# PLEOSDRAFT_1094427, J domain-containing protein, Pleurotus ostreatus

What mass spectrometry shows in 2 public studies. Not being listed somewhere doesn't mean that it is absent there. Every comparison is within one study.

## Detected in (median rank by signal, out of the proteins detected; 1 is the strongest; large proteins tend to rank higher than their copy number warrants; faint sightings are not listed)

  cultured cells [rank 2600 of 3900 (1 study)]

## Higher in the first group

  70% glucose/30% xylose vs glucose only as carbon source, in Pleurotus ostreatus mycelium grown in submerged culture: 1.9× (n=2)
  30% glucose/70% xylose vs glucose only as carbon source, in Pleurotus ostreatus mycelium grown in submerged culture: 2× (n=2)